GAA1 (Glycosylphosphatidylinositol anchor attachment 1) in Drosophila melanogaster

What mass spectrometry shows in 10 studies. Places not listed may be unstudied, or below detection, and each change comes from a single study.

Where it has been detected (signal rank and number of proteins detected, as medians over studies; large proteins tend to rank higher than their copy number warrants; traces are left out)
* testis | rank 1600 of 5700 (1 study)
* S2R+ cells | rank 1900 of 4200 (1 study)
* larva | rank 2500 of 5100 (2 studies, 2500 to 2600)
* head | rank 3100 of 5800 (2 studies, 2900 to 3400)
* prepupa | rank 3400 of 6900 (1 study)

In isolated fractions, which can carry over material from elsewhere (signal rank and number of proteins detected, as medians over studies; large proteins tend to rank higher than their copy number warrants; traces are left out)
* S2 cells, lipid droplets | rank 400 of 4100 (1 study)
* Kc167 cells, nucleus | rank 780 of 3600 (1 study)
* L2-4 cells, soluble nuclear extract | rank 1100 of 3800 (1 study)

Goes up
* Fl(2)d knockdown vs lacZ control knockdown, in Drosophila S2R+ cells: 1.6-fold (n=4)

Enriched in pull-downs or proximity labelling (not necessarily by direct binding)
* ER BirA*G3-ER vs cytosolic V5-TurboID labeling, in NeutrAvidin pull-downs of biotinylated proteins from fat body of Drosophila melanogaster larvae 6 h after wing imaginal disc ablation: 2.4-fold (n=3)
* Golgi Mgat2-TurboID vs cytosolic V5-TurboID labeling, in NeutrAvidin pull-downs of biotinylated proteins from fat body of Drosophila melanogaster larvae 0 h after wing imaginal disc ablation: 100-fold (n=3)
* ER BirA*G3-ER vs cytosolic V5-TurboID labeling, in NeutrAvidin pull-downs of biotinylated proteins from fat body of Drosophila melanogaster larvae 0 h after wing imaginal disc ablation: 130-fold (n=3)